Leukocyte immunoglobulin-like receptor subfamily B member 4A (Lilrb4a) in Mus musculus

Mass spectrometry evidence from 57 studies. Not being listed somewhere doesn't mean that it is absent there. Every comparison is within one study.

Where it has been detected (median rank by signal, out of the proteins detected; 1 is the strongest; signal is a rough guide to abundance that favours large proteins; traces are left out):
bone marrow-derived macrophages (Mus musculus with Mycobacterium avium); no. 390 of 2100 (1 study)
mast cells; no. 870 of 6600 (1 study)
IMG microglial cells; no. 1200 of 7700 (2 studies, 1000 to 1300)
cultured microglia; no. 1400 of 7000 (1 study)
Hoxb8-derived macrophages; no. 1200 of 5100 (2 studies, 1000 to 1500)
bone marrow-derived macrophages; no. 1300 of 5100 (11 studies, middle half 1200 to 2500)
bone marrow-derived dendritic cells; no. 1200 of 3200 (1 study)
lung neutrophils; no. 1400 of 4200 (1 study)
microglia; no. 1200 of 2800 (3 studies, 1100 to 5200)
natural killer cells; no. 1500 of 4600 (2 studies, 1400 to 1700)
Hoxb8-derived neutrophils; no. 1600 of 3900 (1 study)
urine; no. 1200 of 2000 (1 study)
RAW264.7 cells (Mus musculus with Streptococcus suis); no. 1400 of 2800 (1 study)
monocytic MDSCs; no. 1200 of 1900 (1 study)
blood basophils; no. 1700 of 3700 (1 study)
alveolar macrophages; no. 1800 of 4000 (1 study)
γδT17 cells; no. 2200 of 6100 (1 study)
BV-2 cells; no. 2400 of 7100 (2 studies, 2100 to 2700)
bone marrow neutrophils; no. 1900 of 4100 (2 studies, 1700 to 2100)
peritoneal macrophages; no. 2800 of 6800 (1 study)
gonadal white adipocytes; no. 3000 of 7600 (1 study)
synovial fluid cells; no. 1900 of 3100 (1 study)
T-cell blasts; no. 2500 of 4100 (1 study)
Th2 cells; no. 3400 of 7200 (1 study)
RAW264.7 cells; no. 2800 of 4900 (1 study)
immortalized macrophages; no. 3100 of 4900 (1 study)
N9 microglia; no. 3700 of 6300 (1 study)
blood myeloid cells; no. 3600 of 6000 (1 study)
preosteoclasts; no. 3500 of 5600 (1 study)
splenic red pulp macrophages; no. 4200 of 6400 (1 study)
embryonic fibroblasts; no. 5200 of 8800 (1 study)
cytotoxic T cells; no. 4600 of 6700 (2 studies, 4500 to 4700)

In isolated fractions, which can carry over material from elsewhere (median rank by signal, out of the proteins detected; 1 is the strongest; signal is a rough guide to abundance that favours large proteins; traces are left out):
bone marrow-derived macrophages, phagosomes; no. 220 of 2100 (1 study)
bone marrow, membranes; no. 740 of 8500 (1 study)
T-cell blasts, exosomes; no. 670 of 3500 (1 study)
MH-S cells, extracellular vesicles; no. 900 of 4300 (1 study)
bone marrow, cytoplasm; no. 1800 of 7300 (1 study)

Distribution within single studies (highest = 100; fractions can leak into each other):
cultured microglia 100, BV-2 cells 38

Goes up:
methyl beta-cyclodextrin (24 h) vs vehicle — membrane fraction of bone marrow cells from INR leukemic mice cultured ex vivo — 1.8x (n=3)
Compound 27 Elovl1 inhibitor (5 days) vs vehicle — cytoplasmic fraction of bone marrow cells from INR leukemic mice co-cultured with bone marrow endothelial cells — 6x (n=3)
Compound 27 Elovl1 inhibitor (7 days) vs vehicle — membrane fraction of bone marrow cells from INR leukemic mice co-cultured with bone marrow endothelial cells — 1.6x (n=3)
LPS vs untreated — bone marrow-derived macrophages of C57BL/6 mice differentiated in culture with CSF1 — 1.8x (n=3)
CD3/CD28 activation for 24 h vs non-stimulated, empty vector — primary CD4+ T cells from mice transduced with an empty vector — quantified only in Control 24 h (n=4)
CD3/CD28 activation for 48 h vs non-stimulated, empty vector — primary CD4+ T cells from mice transduced with an empty vector — quantified only in Control 48 h (n=4)
4.5 h anti-CD3 restimulation vs IL-2 only, wild type — in vitro activated cytotoxic T lymphocytes from mouse, maintained in IL-2 — 2.1x (n=4)
4.5 h anti-CD3 restimulation vs IL-2 only, Usp30 knockout — in vitro activated cytotoxic T lymphocytes from mouse, maintained in IL-2 — 2.2x (n=4)
anti-CD3 restimulation (4.5 h) vs IL-2 maintained unstimulated, both untreated — mouse cytotoxic T lymphocytes (CD8+ effector T cells) expanded in culture — 3x (n=4)
medium from Atg7 knockout adipocytes vs medium from wild type adipocytes, both on high-fat diet — medium conditioned for 24 h by gonadal white adipose tissue adipocytes from high-fat-diet-fed mice — 1.8x (n=4)
day 4 neutrophils vs day 0 progenitors, control cells — neutrophils differentiated from mouse Hoxb8 cells for 4 days vs mouse Hoxb8 cell-derived progenitors, before differentiation — quantified only in d4 control (n=3)
LPS (24 h) vs untreated, in wild type cells — immortalized adult-derived mouse microglial (IMG) cells — 2.4x (n=3)
LPS (24 h) vs untreated, in Kdm5b knockout cells — immortalized adult-derived mouse microglial (IMG) cells — 2.6x (n=3)
LPS (6 h) vs untreated — immortalized mouse macrophages (wild type) — 1.8x (n=3)
LPS (24 h) vs untreated — immortalized mouse macrophages (wild type) — 1.7x (n=3)
Mycobacterium tuberculosis infection (MOI 5, 24 h) vs uninfected — J774.2 mouse macrophage cells — 3.2x (n=3)
AML1-ETO-driven vs MLL-AF9-driven leukemia — leukemia stem cell-enriched GFP+Kit+ bone marrow cells from mice transplanted with LSK cells transduced with an oncogene — quantified only in AML1-ETO (n=4)
IFN-γ and LPS (24 h) vs untreated — mouse RAW264.7 macrophage cell line — 4.1x (n=3, technical repeats)
IFN-γ activation vs resting — phagosomes isolated from RAW264.7 mouse macrophages — 4.9x (n=3)
LPS vs untreated, in ROSA control knockout cells — RAW264.7-Dox-Cas9 mouse macrophage cells with Cas9 induced by doxycycline — 2.6x (n=3)
pathogenic Th2 (TSLP + anti-GITR) vs classical Th2 polarisation, in HDAC1 knockout cells — in vitro polarised CD4+ T cells from spleen and lymph nodes of mice — 2.5x (n=4)
IL-1β and IL-23 (psoriatic) vs IL-7 alone (homeostatic) — in vitro-expanded IL-17-producing γδ T cells from mouse lymph nodes — 2x (n=12)

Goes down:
FOXK1 overexpression vs empty vector, both activated with CD3/CD28 for 24 h — primary CD4+ T cells from mice transduced with a Foxk1 vector vs primary CD4+ T cells from mice transduced with an empty vector — 2.9x (n=4)
FOXK1 overexpression vs empty vector, both activated with CD3/CD28 for 48 h — primary CD4+ T cells from mice transduced with a Foxk1 vector vs primary CD4+ T cells from mice transduced with an empty vector — 2.7x (n=4)
cycloheximide vs none, during 4.5 h anti-CD3 restimulation, wild type — in vitro activated cytotoxic T lymphocytes from mouse, maintained in IL-2 — 5.3x (n=4)
doxycycline (4.5 h) vs untreated, both restimulated with anti-CD3 — mouse cytotoxic T lymphocytes (CD8+ effector T cells) expanded in culture — 1.8x (n=4)
heat stress vs control — mouse RAW264.7 macrophage cells — 1.7x (n=3)
zileuton vs vehicle gel, both with imiquimod — back skin of adult mice — 2.4x (n=6)
cligosiban vs vehicle gel, both with imiquimod — back skin of adult mice — 2.7x (n=6)
anti-IL-17RA antibody vs vehicle gel, both with imiquimod — back skin of adult mice — 2.1x (n=6)

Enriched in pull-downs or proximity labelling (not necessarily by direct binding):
HRP-coated E. coli phagosome labeling vs unlabeled E. coli control — phagosome lumen proximity-labeling pull-downs from immortalized mouse bone marrow-derived macrophages — quantified only in HRP E. coli (n=3)
biotin added vs no biotin, after yeast cell uptake — streptavidin pull-downs from mouse MuTuDC dendritic cells expressing TurboID-IRAP — quantified only in with biotin (n=4)

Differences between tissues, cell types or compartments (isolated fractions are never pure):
TIS vs parental cell lysate — Mus musculus T-cell blasts — 5.6x higher (n=3)
exosomes vs parental cell lysate — Mus musculus T-cell blasts — 3.9x higher (n=3)
exosomes vs parental cell lysate — Mus musculus T-cell blasts — 12x higher (n=3)